== Bst2 – Bone marrow stromal antigen 2 in Cricetulus griseus ==

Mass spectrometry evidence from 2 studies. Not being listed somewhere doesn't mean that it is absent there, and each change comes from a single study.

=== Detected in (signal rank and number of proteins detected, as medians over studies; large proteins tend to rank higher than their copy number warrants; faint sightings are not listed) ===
CHO-K1GS cells	#300 of 4700 (1 study)
CHO-K1 cells	#1400 of 5000 (2 studies, 1100 to 1800)

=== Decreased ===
stationary phase (168 h) vs exponential growth phase (96 h) [non-antibody-producing CHO-K1GS cells grown in shake-flask culture]: 1.6× (n=4)